At1g55450 – S-adenosyl-L-methionine-dependent methyltransferases superfamily protein, Arabidopsis thaliana

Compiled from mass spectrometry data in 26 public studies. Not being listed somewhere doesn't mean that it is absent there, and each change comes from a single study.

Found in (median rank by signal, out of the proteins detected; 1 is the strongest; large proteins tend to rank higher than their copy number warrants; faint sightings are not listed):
• leaf epidermis — no. 740 of 3700 (1 study)
• root — no. 1100 of 7600 (3 studies, 1100 to 1400)
• leaf epidermis (Arabidopsis thaliana with Fusarium graminearum) — no. 860 of 3600 (1 study)
• whole plant — no. 1400 of 4600 (5 studies, 1200 to 2000)
• shoot — no. 1500 of 5000 (2 studies, 710 to 2300)
• seedling — no. 2300 of 5300 (6 studies, 1200 to 4700)
• leaf — no. 1800 of 3100 (5 studies, 930 to 2700)
• seed — no. 4500 of 7800 (1 study)

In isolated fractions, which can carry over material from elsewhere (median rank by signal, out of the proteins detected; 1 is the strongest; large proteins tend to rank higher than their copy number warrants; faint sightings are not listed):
• leaf, thylakoid membranes — no. 460 of 2000 (1 study)

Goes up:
• leaves of 28-day-old Arabidopsis thaliana plants | pNHP1 line vs wild type | 2.5x (n=3)
• leaves of 28-day-old Arabidopsis thaliana plants | pNHP2 line vs wild type | 2.5x (n=3)
• roots of 14-day-old Arabidopsis thaliana seedlings grown on MS Gelzan plates | proUBQ10::sfGFP-MfnG (OMY-producing) vs wild type | 2x (n=3)
• whole seedlings of Arabidopsis thaliana Col-0 grown 3 days in the dark | 72 h white light vs 0 h (etiolated) | 2.2x (n=3)
• 12-day-old Arabidopsis thaliana seedlings | snap33-1 mutant vs wild type | 2.4x (n=3)
• whole Arabidopsis thaliana plants | var1-1 mutant vs wild type, under cold stress at 12 °C | 3.3x (n=3)
• shoots of 14-day-old Arabidopsis thaliana seedlings grown on MS Gelzan plates | proUBQ10::sfGFP-MfnG (OMY-producing) vs wild type | 1.9x (n=3)
• Arabidopsis thaliana Col-0 plants | nitrogen starvation vs control with nitrogen | 1.6x (n=4)
• Arabidopsis thaliana plants | nitrogen starvation vs control with nitrogen, in atg5 knockout | 2.1x (n=4)
• Arabidopsis thaliana plants | nitrogen starvation vs control with nitrogen, in atg7 knockout | 2.1x (n=4)
• Arabidopsis thaliana plants | nitrogen starvation vs control with nitrogen, in atg8 nine-gene mutant | 2.4x (n=4)

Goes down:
• roots of 11-day-old Arabidopsis thaliana seedlings | 10 mM KNO3 vs 1 mM KNO3, in anac mutant | 2x (n=3)
• Arabidopsis thaliana Col-0 plants | carbon starvation vs control with carbon | 1.8x (n=4)
• Arabidopsis thaliana plants | carbon starvation vs control with carbon, in atg5 knockout | 1.5x (n=4)
• Arabidopsis thaliana plants | carbon starvation vs control with carbon, in atg8 nine-gene mutant | 1.7x (n=4)

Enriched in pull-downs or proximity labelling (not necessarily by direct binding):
• anti-GFP pull-downs from three-week-old Arabidopsis thaliana plants | SWP73B-YFP pull-down vs YFP-only control | 2.2x (n=6)